**CL 17:1_16:1_18:2_16:1**

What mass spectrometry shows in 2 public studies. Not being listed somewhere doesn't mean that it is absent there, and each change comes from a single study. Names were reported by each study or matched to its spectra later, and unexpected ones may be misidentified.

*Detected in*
* A549 cells (Homo sapiens) — 1 study
* LS174T cells (Homo sapiens) — 1 study
* MIA PaCa-2 cells (Homo sapiens) — 1 study